Secreted proteins of Vibrio proteolyticus: tssL3 deletion (T6SS3 inactive) versus wild type, both overexpressing the regulator Ats3

The type VI secretion system (T6SS) is a contractile nanomachine that bacteria use to inject effector proteins into neighbouring cells. Its secreted tube is built from Hcp and capped by a VgrG spike, and effectors travel with these parts. TssL is an essential membrane-anchored component, so deleting tssL3 inactivates the third T6SS of Vibrio proteolyticus. Both strains carried an arabinose-inducible plasmid expressing Ats3, the activator of T6SS3, and proteins in the filtered culture medium were precipitated for analysis.

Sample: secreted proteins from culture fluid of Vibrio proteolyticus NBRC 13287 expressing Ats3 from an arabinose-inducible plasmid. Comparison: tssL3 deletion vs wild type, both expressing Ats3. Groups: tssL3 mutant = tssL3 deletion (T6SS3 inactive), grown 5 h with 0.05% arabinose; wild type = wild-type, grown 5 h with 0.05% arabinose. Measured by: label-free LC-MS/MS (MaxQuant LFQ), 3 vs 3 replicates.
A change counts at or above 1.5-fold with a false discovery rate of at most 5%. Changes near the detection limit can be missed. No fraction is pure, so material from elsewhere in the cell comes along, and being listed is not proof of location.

Of 886 proteins compared, 2 were higher and 11 lower in “tssL3 mutant” than in “wild type”.

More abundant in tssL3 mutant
  liuA Isovaleryl-CoA dehydrogenase LiuA | 2.7x, 3/3 agree
  VPR01S_18_01070 AMP nucleosidase | 2.5x, 3/3 agree

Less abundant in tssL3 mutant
  VPR01S_01_05000 Phage_base_V domain-containing protein | 1100x, 2/2 agree
  VPR01S_01_04800 Uncharacterized protein | 270x, 3/3 agree
  VPR01S_01_04970 Hcp1 family type VI secretion system effector | 85x, 3/3 agree
  VPR01S_01_00900 DUF2960 domain-containing protein | 4.9x, 3/3 agree
  VPR01S_01_05030 HNHc domain-containing protein | 2.8x, 3/3 agree
  infC Translation initiation factor IF-3 | 2.2x, 3/3 agree
  VPR01S_02_00050 Cyanovirin-N domain-containing protein | 1.9x, 3/3 agree
  VPR01S_05_01490 DUF406 family protein | 1.9x, 3/3 agree
  VPR01S_18_01170 MliC domain-containing protein | 1.8x, 3/3 agree
  VPR01S_10_01080 Lipoprotein | 1.7x, 3/3 agree
  hns DNA-binding protein | 1.6x, 3/3 agree

The largest losses in the mutant are a phage baseplate (Phage_base_V) domain protein typical of VgrG spikes, an uncharacterized protein and an Hcp1-family protein. Hcp and VgrG are secreted structural parts of the T6SS, and the uncharacterized and HNH-nuclease-domain proteins are candidate T6SS3 effectors. The very large fold changes reflect proteins at or near the detection limit in the mutant medium, where missing values were filled with a low constant, so their size should not be read literally. Cytoplasmic proteins such as IF-3 and H-NS in the medium may come from cell lysis and not secretion.